ACXD – adenylate cyclase, Drosophila melanogaster [Q8IGU9]

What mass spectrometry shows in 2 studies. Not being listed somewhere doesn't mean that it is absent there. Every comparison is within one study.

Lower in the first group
salm knockdown vs wild type, in indirect flight muscles of adult Drosophila melanogaster: 1.7× (n=2)
Lsp2 knockdown vs control, in Drosophila melanogaster prepupae: 1.6× (n=6)

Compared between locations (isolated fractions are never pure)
jump muscle vs flight muscle, in Drosophila melanogaster: 10× lower (n=2)